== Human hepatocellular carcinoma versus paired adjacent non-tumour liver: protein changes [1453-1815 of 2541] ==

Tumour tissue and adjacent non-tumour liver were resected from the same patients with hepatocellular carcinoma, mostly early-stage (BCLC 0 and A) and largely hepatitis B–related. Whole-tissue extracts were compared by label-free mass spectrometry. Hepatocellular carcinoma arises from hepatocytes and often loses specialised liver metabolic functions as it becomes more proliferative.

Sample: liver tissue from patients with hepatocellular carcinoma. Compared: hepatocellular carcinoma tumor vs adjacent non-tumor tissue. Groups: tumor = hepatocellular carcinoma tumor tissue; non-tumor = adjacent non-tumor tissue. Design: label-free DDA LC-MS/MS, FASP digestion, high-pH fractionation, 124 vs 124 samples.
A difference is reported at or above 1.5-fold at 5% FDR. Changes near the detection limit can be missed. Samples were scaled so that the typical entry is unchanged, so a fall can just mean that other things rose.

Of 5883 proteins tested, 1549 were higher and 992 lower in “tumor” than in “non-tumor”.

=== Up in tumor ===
CALCOCO1, Calcium-binding and coiled-coil domain-containing protein 1 [2.2x, 49/68 agree]
PLEKHA5, Pleckstrin homology domain-containing family A member 5 [2.2x, 86/113 agree]
UBR7, Putative E3 ubiquitin-protein ligase UBR7 [2.2x, 74/86 agree]
CHUK, Inhibitor of nuclear factor kappa-B kinase subunit alpha [2.2x, 92/114 agree]
AIFM2, Ferroptosis suppressor protein 1 [2.2x, 85/117 agree]
RRP1B, Ribosomal RNA processing protein 1 homolog B [2.2x, 79/101 agree]
UBL7, Ubiquitin-like protein 7 [2.2x, 85/116 agree]
NDUFAF2, NADH dehydrogenase [ubiquinone] 1 alpha subcomplex assembly factor 2 [2.2x, 103/123 agree]
TMEM70, Transmembrane protein 70, mitochondrial [2.2x, 103/124 agree]
ZNF830, Zinc finger protein 830 [2.2x, 57/71 agree]
EP400, E1A-binding protein p400 [2.2x, 69/96 agree]
AP3S1, AP-3 complex subunit sigma-1 [2.2x, 112/124 agree]
UBQLN4, Ubiquilin-4 [2.2x, 92/112 agree]
GOLGA4, Golgin subfamily A member 4 [2.2x, 109/124 agree]
ITPK1, Inositol-tetrakisphosphate 1-kinase [2.2x, 95/112 agree]
GABPA, GA-binding protein alpha chain [2.2x, 98/113 agree]
GOLPH3, Golgi phosphoprotein 3 [2.2x, 113/124 agree]
SAMD4B, Protein Smaug homolog 2 [2.2x, 70/89 agree]
WDR70, WD repeat-containing protein 70 [2.2x, 84/101 agree]
POLD1, DNA polymerase delta catalytic subunit [2.2x, 67/95 agree]
ME2, NAD-dependent malic enzyme, mitochondrial [2.2x, 103/124 agree]
LIMA1, LIM domain and actin-binding protein 1 [2.2x, 95/120 agree]
PDP1, [Pyruvate dehydrogenase [acetyl-transferring]]-phosphatase 1, mitochondrial [2.2x, 78/101 agree]
MRPS35, Small ribosomal subunit protein mS35 [2.2x, 113/123 agree]
ARNT, Aryl hydrocarbon receptor nuclear translocator [2.2x, 68/93 agree]
ANP32E, Acidic leucine-rich nuclear phosphoprotein 32 family member E [2.2x, 107/123 agree]
PEX6, Peroxisomal ATPase PEX6 [2.2x, 94/121 agree]
SIL1, Nucleotide exchange factor SIL1 [2.2x, 82/106 agree]
TFB2M, Dimethyladenosine transferase 2, mitochondrial [2.2x, 104/123 agree]
FAM50A, Protein FAM50A [2.2x, 67/95 agree]
STAG2, Cohesin subunit SA-2 [2.2x, 90/115 agree]
TMEM165, Putative divalent cation/proton antiporter TMEM165 [2.2x, 99/118 agree]
PIK3C2A, Phosphatidylinositol 4-phosphate 3-kinase C2 domain-containing subunit alpha [2.2x, 82/110 agree]
HNRNPA0, Heterogeneous nuclear ribonucleoprotein A0 [2.2x, 111/124 agree]
SRP14, Signal recognition particle 14 kDa protein [2.2x, 109/123 agree]
F10, Coagulation factor X [2.2x, 97/115 agree]
RNF121, E3 ubiquitin ligase RNF121 [2.2x, 83/93 agree]
WDR5, WD repeat-containing protein 5 [2.2x, 103/122 agree]
NCOA5, Nuclear receptor coactivator 5 [2.2x, 76/97 agree]
MRPL10, Large ribosomal subunit protein uL10m [2.2x, 81/94 agree]
BOP1, Ribosome biogenesis protein BOP1 [2.2x, 78/105 agree]
RABGAP1, Rab GTPase-activating protein 1 [2.2x, 103/122 agree]
PFKP, ATP-dependent 6-phosphofructokinase, platelet type [2.2x, 83/118 agree]
AVL9, Late secretory pathway protein AVL9 homolog [2.1x, 95/113 agree]
RCN2, Reticulocalbin-2 [2.1x, 111/124 agree]
WTAP, Pre-mRNA-splicing regulator WTAP [2.1x, 90/110 agree]
ZNF787, Zinc finger protein 787 [2.1x, 80/103 agree]
SRM, Spermidine synthase [2.1x, 106/123 agree]
DUS3L, tRNA-dihydrouridine(47) synthase [NAD(P)(+)]-like [2.1x, 62/79 agree]
INTS1, Integrator complex subunit 1 [2.1x, 78/106 agree]
TNRC6B, Trinucleotide repeat-containing gene 6B protein [2.1x, 87/111 agree]
PAFAH1B3, Platelet-activating factor acetylhydrolase IB subunit alpha1 [2.1x, 95/121 agree]
CHORDC1, Cysteine and histidine-rich domain-containing protein 1 [2.1x, 99/123 agree]
ATP2C1, Calcium-transporting ATPase type 2C member 1 [2.1x, 82/106 agree]
DKC1, H/ACA ribonucleoprotein complex subunit DKC1 [2.1x, 104/124 agree]
MRPL17, Large ribosomal subunit protein bL17m [2.1x, 93/103 agree]
FOXK1, Forkhead box protein K1 [2.1x, 75/97 agree]
MAD1L1, Mitotic spindle assembly checkpoint protein MAD1 [2.1x, 82/112 agree]
QTRT2, Queuine tRNA-ribosyltransferase accessory subunit 2 [2.1x, 84/105 agree]
VPS16, Vacuolar protein sorting-associated protein 16 homolog [2.1x, 99/119 agree]
NUP54, Nucleoporin p54 [2.1x, 111/123 agree]
PREX1, Phosphatidylinositol 3,4,5-trisphosphate-dependent Rac exchanger 1 protein [2.1x, 57/80 agree]
EXOSC2, Exosome complex component RRP4 [2.1x, 91/112 agree]
LARP7, La-related protein 7 [2.1x, 100/124 agree]
SAE1, SUMO-activating enzyme subunit 1 [2.1x, 110/123 agree]
SDCBP, Syntenin-1 [2.1x, 103/123 agree]
WASL, Actin nucleation-promoting factor WASL [2.1x, 102/123 agree]
EIF4G2, Eukaryotic translation initiation factor 4 gamma 2 [2.1x, 121/124 agree]
ABHD12, Lysophosphatidylserine lipase ABHD12 [2.1x, 101/120 agree]
MRPS24, Small ribosomal subunit protein uS3m [2.1x, 94/118 agree]
BET1L, BET1-like protein [2.1x, 69/82 agree]
GID8, Glucose-induced degradation protein 8 homolog [2.1x, 93/113 agree]
CLASP2, CLIP-associating protein 2 [2.1x, 99/120 agree]
LAMA5, Laminin subunit alpha-5 [2.1x, 93/115 agree]
TRIM3, Tripartite motif-containing protein 3 [2.1x, 71/94 agree]
IRF2BPL, Probable E3 ubiquitin-protein ligase IRF2BPL [2.1x, 68/80 agree]
CNNM3, Metal transporter CNNM3 [2.1x, 81/109 agree]
SLC30A10, Calcium/manganese antiporter SLC30A10 [2.1x, 51/63 agree]
YTHDC2, 3'-5' RNA helicase YTHDC2 [2.1x, 87/112 agree]
CD93, Complement component C1q receptor [2.1x, 83/99 agree]
TSG101, Tumor susceptibility gene 101 protein [2.1x, 108/123 agree]
RBM39, RNA-binding protein 39 [2.1x, 106/124 agree]
LUC7L2, Putative RNA-binding protein Luc7-like 2 [2.1x, 108/124 agree]
TSC2, Tuberin [2.1x, 78/105 agree]
ENTPD8, Ectonucleoside triphosphate diphosphohydrolase 8 [2.1x, 56/71 agree]
MRPL11, Large ribosomal subunit protein uL11m [2.1x, 105/123 agree]
CD46, Membrane cofactor protein [2.1x, 96/116 agree]
SF3B2, Splicing factor 3B subunit 2 [2.1x, 111/124 agree]
TUBGCP2, Gamma-tubulin complex component 2 [2.1x, 87/113 agree]
RALGAPA2, Ral GTPase-activating protein subunit alpha-2 [2.1x, 97/120 agree]
SCYL2, SCY1-like protein 2 [2.1x, 104/123 agree]
RBM4, RNA-binding protein 4 [2.1x, 102/120 agree]
ATRN, Attractin [2.1x, 108/124 agree]
TECPR1, Tectonin beta-propeller repeat-containing protein 1 [2.1x, 63/78 agree]
EPDR1, Mammalian ependymin-related protein 1 [2.1x, 69/92 agree]
THOC7, THO complex subunit 7 [2.1x, 58/75 agree]
VAMP7, Vesicle-associated membrane protein 7 [2.1x, 97/120 agree]
PPP4R3A, Serine/threonine-protein phosphatase 4 regulatory subunit 3A [2.1x, 95/121 agree]
CSTF2, Cleavage stimulation factor subunit 2 [2.1x, 95/112 agree]
EGLN1, Egl nine homolog 1 [2.1x, 101/119 agree]
MAP4K4, Mitogen-activated protein kinase kinase kinase kinase 4 [2.1x, 95/118 agree]
PFDN5, Prefoldin subunit 5 [2.1x, 97/123 agree]
POLDIP3, Polymerase delta-interacting protein 3 [2.1x, 88/114 agree]
PPFIA1, Liprin-alpha-1 [2.1x, 104/122 agree]
SLTM, SAFB-like transcription modulator [2.1x, 93/117 agree]
AFTPH, Aftiphilin [2.1x, 94/114 agree]
BAG6, Large proline-rich protein BAG6 [2.1x, 111/124 agree]
PRMT1, Protein arginine N-methyltransferase 1 [2.1x, 106/124 agree]
MGAT2, Alpha-1,6-mannosyl-glycoprotein 2-beta-N-acetylglucosaminyltransferase [2.1x, 90/118 agree]
PEA15, Astrocytic phosphoprotein PEA-15 [2.1x, 111/124 agree]
PPIH, Peptidyl-prolyl cis-trans isomerase H [2.1x, 84/112 agree]
PTK2, Focal adhesion kinase 1 [2.1x, 106/124 agree]
RSL1D1, Ribosomal L1 domain-containing protein 1 [2.1x, 94/120 agree]
PRKCD, Protein kinase C delta type [2.1x, 86/116 agree]
PRPF38B, Pre-mRNA-splicing factor 38B [2.1x, 70/84 agree]
DUSP23, Dual specificity protein phosphatase 23 [2.1x, 97/122 agree]
MRPL18, Large ribosomal subunit protein uL18m [2.1x, 77/93 agree]
FBXL18, F-box/LRR-repeat protein 18 [2.1x, 78/102 agree]
GPD1L, Glycerol-3-phosphate dehydrogenase 1-like protein [2.1x, 71/100 agree]
MRPL48, Large ribosomal subunit protein mL48 [2.1x, 89/118 agree]
SUB1, Activated RNA polymerase II transcriptional coactivator p15 [2.1x, 115/124 agree]
ANP32B, Acidic leucine-rich nuclear phosphoprotein 32 family member B [2.1x, 100/114 agree]
SLC38A10, Solute carrier family 38 member 10 [2.1x, 96/124 agree]
APOE, Apolipoprotein E [2.1x, 108/124 agree]
FCHO2, F-BAR domain only protein 2 [2.1x, 109/120 agree]
BCCIP, BRCA2 and CDKN1A-interacting protein [2.1x, 98/123 agree]
EFTUD2, 116 kDa U5 small nuclear ribonucleoprotein component [2.1x, 116/124 agree]
MAPKAPK2, MAP kinase-activated protein kinase 2 [2.1x, 97/119 agree]
NT5C2, Cytosolic purine 5'-nucleotidase [2.1x, 106/124 agree]
KIF13A, Kinesin-like protein KIF13A [2.1x, 60/81 agree]
TBCC, Tubulin-specific chaperone C [2.1x, 77/105 agree]
SRP9, Signal recognition particle 9 kDa protein [2.1x, 112/123 agree]
PRPF40A, Pre-mRNA-processing factor 40 homolog A [2.1x, 100/121 agree]
PPP2R5A, Serine/threonine-protein phosphatase 2A 56 kDa regulatory subunit alpha isoform [2x, 104/124 agree]
MMS19, MMS19 nucleotide excision repair protein homolog [2x, 98/119 agree]
TBCB, Tubulin-folding cofactor B [2x, 91/119 agree]
UBXN7, UBX domain-containing protein 7 [2x, 93/115 agree]
C2CD5, C2 domain-containing protein 5 [2x, 78/104 agree]
GTF2B, Transcription initiation factor IIB [2x, 87/113 agree]
MRPL22, Large ribosomal subunit protein uL22m [2x, 82/109 agree]
ST3GAL1, CMP-N-acetylneuraminate-beta-galactosamide-alpha-2,3-sialyltransferase 1 [2x, 65/87 agree]
FAM3C, Protein FAM3C [2x, 106/124 agree]
SKIC3, Superkiller complex protein 3 [2x, 107/124 agree]
ARHGAP4, Rho GTPase-activating protein 4 [2x, 70/100 agree]
MGME1, Mitochondrial genome maintenance exonuclease 1 [2x, 56/80 agree]
SYNGR2, Synaptogyrin-2 [2x, 95/118 agree]
RAB3GAP1, Rab3 GTPase-activating protein catalytic subunit [2x, 112/124 agree]
POLR2C, DNA-directed RNA polymerase II subunit RPB3 [2x, 95/115 agree]
HNRNPUL1, Heterogeneous nuclear ribonucleoprotein U-like protein 1 [2x, 117/124 agree]
TTC39C, Tetratricopeptide repeat protein 39C [2x, 75/98 agree]
CFDP1, Craniofacial development protein 1 [2x, 70/93 agree]
GBF1, Golgi-specific brefeldin A-resistance guanine nucleotide exchange factor 1 [2x, 108/124 agree]
APP, Amyloid-beta precursor protein [2x, 81/104 agree]
MRPS16, Small ribosomal subunit protein bS16m [2x, 93/115 agree]
TMEM68, DGAT1/2-independent enzyme synthesizing storage lipids [2x, 66/85 agree]
GALNT2, Polypeptide N-acetylgalactosaminyltransferase 2 [2x, 101/124 agree]
HSPA2, Heat shock-related 70 kDa protein 2 [2x, 81/115 agree]
CDK2, Cyclin-dependent kinase 2 [2x, 84/105 agree]
HNRNPM, Heterogeneous nuclear ribonucleoprotein M [2x, 106/124 agree]
GOLGA5, Golgin subfamily A member 5 [2x, 108/123 agree]
APIP, Methylthioribulose-1-phosphate dehydratase [2x, 103/124 agree]
POLR2D, DNA-directed RNA polymerase II subunit RPB4 [2x, 89/109 agree]
TVP23B, Golgi apparatus membrane protein TVP23 homolog B [2x, 76/94 agree]
MRPL55, Large ribosomal subunit protein mL55 [2x, 69/92 agree]
XPO4, Exportin-4 [2x, 96/122 agree]
LEMD2, LEM domain-containing protein 2 [2x, 96/119 agree]
NRDC, Nardilysin [2x, 109/124 agree]
MPG, DNA-3-methyladenine glycosylase [2x, 53/72 agree]
MRPS27, Small ribosomal subunit protein mS27 [2x, 107/124 agree]
ACSM1, Acyl-coenzyme A synthetase ACSM1, mitochondrial [2x, 72/101 agree]
NUP85, Nuclear pore complex protein Nup85 [2x, 91/117 agree]
TCEA1, Transcription elongation factor A protein 1 [2x, 107/123 agree]
MAN2A1, Alpha-mannosidase 2 [2x, 109/124 agree]
XAB2, Pre-mRNA-splicing factor SYF1 [2x, 68/94 agree]
TPR, Nucleoprotein TPR [2x, 112/124 agree]
SRSF9, Serine/arginine-rich splicing factor 9 [2x, 82/101 agree]
DCK, Deoxycytidine kinase [2x, 80/107 agree]
MRPS17, Small ribosomal subunit protein uS17m [2x, 89/115 agree]
VCAM1, Vascular cell adhesion protein 1 [2x, 72/101 agree]
MRPS28, Small ribosomal subunit protein bS1m [2x, 88/117 agree]
WDR82, WD repeat-containing protein 82 [2x, 107/123 agree]
PNN, Pinin [2x, 96/115 agree]

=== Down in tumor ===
LACTB, Serine beta-lactamase-like protein LACTB, mitochondrial [2x, 100/124 agree]
FDXR, NADPH:adrenodoxin oxidoreductase, mitochondrial [2x, 92/124 agree]
COX7A2, Cytochrome c oxidase subunit 7A2, mitochondrial [2x, 108/124 agree]
TST, Thiosulfate sulfurtransferase [2x, 103/124 agree]
MFAP4, Microfibril-associated glycoprotein 4 [2x, 50/70 agree]
PLPP3, Phospholipid phosphatase 3 [2x, 92/110 agree]
SHMT2, Serine hydroxymethyltransferase, mitochondrial [2x, 112/124 agree]
PRDX2, Peroxiredoxin-2 [2x, 112/124 agree]
ARF6, ADP-ribosylation factor 6 [1.9x, 115/124 agree]
DGLUCY, D-glutamate cyclase, mitochondrial [1.9x, 96/124 agree]
TMEM30A, Cell cycle control protein 50A [1.9x, 104/121 agree]
NT5DC1, 5'-nucleotidase domain-containing protein 1 [1.9x, 92/124 agree]
GALM, Galactose mutarotase [1.9x, 104/124 agree]
H6PD, GDH/6PGL endoplasmic bifunctional protein [1.9x, 103/124 agree]
CCS, Copper chaperone for superoxide dismutase [1.9x, 103/120 agree]
EBP, 3-beta-hydroxysteroid-Delta(8),Delta(7)-isomerase [1.9x, 105/124 agree]
GPX1, Glutathione peroxidase 1 [1.9x, 109/124 agree]
HDDC3, Guanosine-3',5'-bis(diphosphate) 3'-pyrophosphohydrolase MESH1 [1.9x, 103/124 agree]
REEP5, Receptor expression-enhancing protein 5 [1.9x, 103/124 agree]
MPST, 3-mercaptopyruvate sulfurtransferase [1.9x, 106/124 agree]
PARK7, Parkinson disease protein 7 [1.9x, 110/124 agree]
COQ5, 2-methoxy-6-polyprenyl-1,4-benzoquinol methylase, mitochondrial [1.9x, 103/124 agree]
LZTFL1, Leucine zipper transcription factor-like protein 1 [1.9x, 86/113 agree]
ATP5F1A, ATP synthase F(1) complex subunit alpha, mitochondrial [1.9x, 115/124 agree]
PARVA, Alpha-parvin [1.9x, 114/124 agree]
COX4I1, Cytochrome c oxidase subunit 4 isoform 1, mitochondrial [1.9x, 113/124 agree]
EARS2, Nondiscriminating glutamyl-tRNA synthetase EARS2, mitochondrial [1.9x, 88/122 agree]
VKORC1, Vitamin K epoxide reductase complex subunit 1 [1.9x, 88/113 agree]
PDXP, Chronophin [1.9x, 94/118 agree]
SMG1, Serine/threonine-protein kinase SMG1 [1.9x, 67/92 agree]
RMDN3, Regulator of microtubule dynamics protein 3 [1.9x, 95/122 agree]
SYNJ2BP, Synaptojanin-2-binding protein [1.9x, 100/122 agree]
ATP5PO, ATP synthase peripheral stalk subunit OSCP, mitochondrial [1.9x, 114/124 agree]
AUH, Methylglutaconyl-CoA hydratase, mitochondrial [1.9x, 96/123 agree]
ETFB, Electron transfer flavoprotein subunit beta [1.9x, 111/124 agree]
FAHD1, Oxaloacetate tautomerase FAHD1, mitochondrial [1.9x, 98/124 agree]
DDX19B, ATP-dependent RNA helicase DDX19B [1.9x, 90/119 agree]
FMC1, Protein FMC1 homolog [1.9x, 90/121 agree]
DOLPP1, Dolichyldiphosphatase 1 [1.9x, 82/113 agree]
ITGA1, Integrin alpha-1 [1.9x, 112/124 agree]
SELENOF, Selenoprotein F [1.9x, 87/107 agree]
CDH1, Cadherin-1 [1.9x, 100/124 agree]
RPS4Y1, Small ribosomal subunit protein eS4, Y isoform 1 [1.9x, 79/101 agree]
MCCC2, Methylcrotonoyl-CoA carboxylase beta chain, mitochondrial [1.9x, 106/124 agree]
PFKL, ATP-dependent 6-phosphofructokinase, liver type [1.9x, 115/124 agree]
SIRT5, NAD-dependent protein deacylase sirtuin-5, mitochondrial [1.9x, 104/124 agree]
SLC25A13, Electrogenic aspartate/glutamate antiporter SLC25A13, mitochondrial [1.9x, 106/124 agree]
CYB5B, Cytochrome b5 type B [1.9x, 98/124 agree]
GCH1, GTP cyclohydrolase 1 [1.9x, 19/23 agree]
PLSCR4, Phospholipid scramblase 4 [1.9x, 69/89 agree]
FCER1G, High affinity immunoglobulin epsilon receptor subunit gamma [1.9x, 71/96 agree]
ACOX1, Peroxisomal acyl-coenzyme A oxidase 1 [1.9x, 109/124 agree]
FCGRT, IgG receptor FcRn large subunit p51 [1.9x, 106/124 agree]
GSTO1, Glutathione S-transferase omega-1 [1.9x, 112/124 agree]
ENTPD5, Nucleoside diphosphate phosphatase ENTPD5 [1.9x, 103/122 agree]
DMD, Dystrophin [1.9x, 89/120 agree]
POR, NADPH--cytochrome P450 reductase [1.9x, 101/124 agree]
LILRB1, Leukocyte immunoglobulin-like receptor subfamily B member 1 [1.9x, 38/46 agree]
PDLIM5, PDZ and LIM domain protein 5 [1.9x, 99/124 agree]
UAP1, UDP-N-acetylhexosamine pyrophosphorylase [1.9x, 105/124 agree]
SAR1B, Small COPII coat GTPase SAR1B [1.9x, 94/123 agree]
NIT1, Deaminated glutathione amidase [1.8x, 109/124 agree]
ATP5F1B, ATP synthase F(1) complex subunit beta, mitochondrial [1.8x, 110/124 agree]
DNPEP, Aspartyl aminopeptidase [1.8x, 115/124 agree]
ALG11, GDP-Man:Man(3)GlcNAc(2)-PP-Dol alpha-1,2-mannosyltransferase [1.8x, 86/114 agree]
COASY, Bifunctional coenzyme A synthase [1.8x, 95/124 agree]
GNG12, Guanine nucleotide-binding protein G(I)/G(S)/G(O) subunit gamma-12 [1.8x, 105/123 agree]
FCSK, L-fucose kinase [1.8x, 93/123 agree]
ALG5, Dolichyl-phosphate beta-glucosyltransferase [1.8x, 99/124 agree]
ATP5MJ, ATP synthase F(0) complex subunit j, mitochondrial [1.8x, 71/97 agree]
ATPAF2, ATP synthase mitochondrial F1 complex assembly factor 2 [1.8x, 87/118 agree]
MT-ATP6, ATP synthase F(0) complex subunit a [1.8x, 92/114 agree]
PRDX6, Peroxiredoxin-6 [1.8x, 109/124 agree]
ECH1, Delta(3,5)-Delta(2,4)-dienoyl-CoA isomerase, mitochondrial [1.8x, 107/124 agree]
NSUN6, tRNA (cytosine(72)-C(5))-methyltransferase NSUN6 [1.8x, 70/96 agree]
ETHE1, Persulfide dioxygenase ETHE1, mitochondrial [1.8x, 100/124 agree]
HSD17B11, Estradiol 17-beta-dehydrogenase 11 [1.8x, 101/124 agree]
FAS, Tumor necrosis factor receptor superfamily member 6 [1.8x, 67/88 agree]
HSD17B12, Very-long-chain 3-oxoacyl-CoA reductase [1.8x, 108/124 agree]
FUCA1, Tissue alpha-L-fucosidase [1.8x, 100/124 agree]
MTCH2, Mitochondrial carrier homolog 2 [1.8x, 105/124 agree]
ISOC1, Isochorismatase domain-containing protein 1 [1.8x, 99/124 agree]
ANKFY1, Rabankyrin-5 [1.8x, 106/124 agree]
NDUFA5, NADH dehydrogenase [ubiquinone] 1 alpha subcomplex subunit 5 [1.8x, 98/124 agree]
OSTC, Oligosaccharyltransferase complex subunit OSTC [1.8x, 64/74 agree]
FECH, Ferrochelatase, mitochondrial [1.8x, 94/124 agree]
NUDT16, U8 snoRNA-decapping enzyme [1.8x, 95/123 agree]
TK2, Thymidine kinase 2, mitochondrial [1.8x, 79/110 agree]
MT-ATP8, ATP synthase F(0) complex subunit 8 [1.8x, 93/121 agree]
HADHB, Trifunctional enzyme subunit beta, mitochondrial [1.8x, 109/124 agree]
SCARB2, Lysosome membrane protein 2 [1.8x, 111/124 agree]
SLC25A1, Tricarboxylate transport protein, mitochondrial [1.8x, 93/124 agree]
PRDX3, Thioredoxin-dependent peroxide reductase, mitochondrial [1.8x, 116/124 agree]
SUCLA2, Succinate--CoA ligase [ADP-forming] subunit beta, mitochondrial [1.8x, 104/124 agree]
PLXNB1, Plexin-B1 [1.8x, 84/119 agree]
CPTP, Ceramide-1-phosphate transfer protein [1.8x, 64/83 agree]
SLC40A1, Ferroportin [1.8x, 34/45 agree]
JCHAIN, Immunoglobulin J chain [1.8x, 84/116 agree]
C6, Complement component C6 [1.8x, 93/124 agree]
CRADD, Death domain-containing protein CRADD [1.8x, 71/100 agree]
UGT2A1, UDP-glucuronosyltransferase 2A1 [1.8x, 77/104 agree]
LMAN1, Protein ERGIC-53 [1.8x, 110/124 agree]
HNMT, Histamine N-methyltransferase [1.8x, 104/124 agree]
MCC, Colorectal mutant cancer protein [1.8x, 23/30 agree]
MAN2C1, Alpha-mannosidase 2C1 [1.8x, 83/116 agree]
GMPR, GMP reductase 1 [1.8x, 62/87 agree]
TNS1, Tensin-1 [1.8x, 98/124 agree]
CAMK2B, Calcium/calmodulin-dependent protein kinase type II subunit beta [1.8x, 61/85 agree]
RRM2B, Ribonucleoside-diphosphate reductase subunit M2 B [1.8x, 81/112 agree]
FH, Fumarate hydratase, mitochondrial [1.8x, 104/124 agree]
SELENOT, Thioredoxin reductase-like selenoprotein T [1.8x, 65/84 agree]
CTSB, Cathepsin B [1.8x, 102/124 agree]
ATP5F1C, ATP synthase F(1) complex subunit gamma, mitochondrial [1.8x, 104/124 agree]
RAB33B, Ras-related protein Rab-33B [1.8x, 35/46 agree]
ZFYVE21, Zinc finger FYVE domain-containing protein 21 [1.8x, 49/54 agree]
MTAP, S-methyl-5'-thioadenosine phosphorylase [1.8x, 104/123 agree]
AK1, Adenylate kinase isoenzyme 1 [1.8x, 98/124 agree]
CMPK1, UMP-CMP kinase [1.8x, 108/124 agree]
BTD, Biotinidase [1.8x, 77/105 agree]
FASN, Fatty acid synthase [1.8x, 92/124 agree]
GRPEL1, GrpE protein homolog 1, mitochondrial [1.8x, 90/124 agree]
TMEM205, Transmembrane protein 205 [1.8x, 109/124 agree]
KRT8, Keratin, type II cytoskeletal 8 [1.8x, 101/124 agree]
HDHD3, Haloacid dehalogenase-like hydrolase domain-containing protein 3 [1.8x, 93/124 agree]
C8A, Complement component C8 alpha chain [1.8x, 100/124 agree]
GCLC, Glutamate--cysteine ligase catalytic subunit [1.8x, 107/124 agree]
UCHL3, Ubiquitin carboxyl-terminal hydrolase isozyme L3 [1.8x, 111/124 agree]
FNDC3A, Fibronectin type-III domain-containing protein 3A [1.8x, 93/122 agree]
LGALS1, Galectin-1 [1.8x, 93/124 agree]
PCYT2, Ethanolamine-phosphate cytidylyltransferase [1.7x, 89/124 agree]
ATP5MF, ATP synthase F(0) complex subunit f, mitochondrial [1.7x, 102/124 agree]
CYB5R2, NADH-cytochrome b5 reductase 2 [1.7x, 57/77 agree]
BCL2L13, Bcl-2-like protein 13 [1.7x, 95/124 agree]
HEBP2, Heme-binding protein 2 [1.7x, 97/123 agree]
SLC39A11, Zinc transporter ZIP11 [1.7x, 85/119 agree]
MOCS1, Molybdenum cofactor biosynthesis protein 1 [1.7x, 70/99 agree]
PPIE, Peptidyl-prolyl cis-trans isomerase E [1.7x, 98/123 agree]
L3HYPDH, Trans-3-hydroxy-L-proline dehydratase [1.7x, 87/118 agree]
MASP2, Mannan-binding lectin serine protease 2 [1.7x, 35/48 agree]
PPM1A, Protein phosphatase 1A [1.7x, 108/123 agree]
NDUFB1, NADH dehydrogenase [ubiquinone] 1 beta subcomplex subunit 1 [1.7x, 66/88 agree]
PCMT1, Protein-L-isoaspartate(D-aspartate) O-methyltransferase [1.7x, 103/124 agree]
CEPT1, Choline/ethanolaminephosphotransferase 1 [1.7x, 70/95 agree]
COLEC11, Collectin-11 [1.7x, 47/59 agree]
PIK3CA, Phosphatidylinositol 4,5-bisphosphate 3-kinase catalytic subunit alpha isoform [1.7x, 49/68 agree]
TECR, Very-long-chain enoyl-CoA reductase [1.7x, 104/124 agree]
PHB1, Prohibitin 1 [1.7x, 111/124 agree]
NECAP1, Adaptin ear-binding coat-associated protein 1 [1.7x, 53/73 agree]
SEC24D, Protein transport protein Sec24D [1.7x, 102/124 agree]
AKT2, RAC-beta serine/threonine-protein kinase [1.7x, 93/122 agree]
VPS35L, VPS35 endosomal protein-sorting factor-like [1.7x, 88/119 agree]
TMED1, Transmembrane emp24 domain-containing protein 1 [1.7x, 74/92 agree]
OGDH, 2-oxoglutarate dehydrogenase complex component E1 [1.7x, 95/124 agree]
PSMA2, Proteasome subunit alpha type-2 [1.7x, 98/119 agree]
PSMB8, Proteasome subunit beta type-8 [1.7x, 97/124 agree]
GGT7, Glutathione hydrolase 7 [1.7x, 68/96 agree]
AZGP1, Zinc-alpha-2-glycoprotein [1.7x, 90/124 agree]
PGAM1, Phosphoglycerate mutase 1 [1.7x, 112/124 agree]
SH3BGRL2, SH3 domain-binding glutamic acid-rich-like protein 2 [1.7x, 86/117 agree]
DGAT1, Diacylglycerol O-acyltransferase 1 [1.7x, 88/123 agree]
DLD, Dihydrolipoyl dehydrogenase, mitochondrial [1.7x, 96/124 agree]
FCGR3A, Low affinity immunoglobulin gamma Fc region receptor III-A [1.7x, 61/86 agree]
PPT1, Palmitoyl-protein thioesterase 1 [1.7x, 98/123 agree]
PGAM5, Serine/threonine-protein phosphatase PGAM5, mitochondrial [1.7x, 89/122 agree]
KRT18, Keratin, type I cytoskeletal 18 [1.7x, 103/124 agree]
VKORC1L1, Vitamin K epoxide reductase complex subunit 1-like protein 1 [1.7x, 92/112 agree]
ILK, Scaffold protein ILK [1.7x, 107/124 agree]
OXSM, 3-oxoacyl-[acyl-carrier-protein] synthase, mitochondrial [1.7x, 93/123 agree]
FAM162A, Protein FAM162A [1.7x, 93/124 agree]
DTNB, Dystrobrevin beta [1.7x, 45/62 agree]
NDUFS7, NADH dehydrogenase [ubiquinone] iron-sulfur protein 7, mitochondrial [1.7x, 106/122 agree]
CDC42BPA, Serine/threonine-protein kinase MRCK alpha [1.7x, 77/110 agree]
PRPS1, Ribose-phosphate pyrophosphokinase 1 [1.7x, 107/124 agree]
KCTD21, BTB/POZ domain-containing protein KCTD21 [1.7x, 83/113 agree]
SGCD, Delta-sarcoglycan [1.7x, 31/41 agree]
AFG3L2, Mitochondrial inner membrane m-AAA protease component AFG3L2 [1.7x, 98/124 agree]
PRPSAP2, Phosphoribosyl pyrophosphate synthase-associated protein 2 [1.7x, 105/124 agree]
RBBP9, Serine hydrolase RBBP9 [1.7x, 98/123 agree]
PSMB10, Proteasome subunit beta type-10 [1.7x, 84/116 agree]
JAGN1, Protein jagunal homolog 1 [1.7x, 90/109 agree]
BTAF1, TATA-binding protein-associated factor 172 [1.7x, 69/98 agree]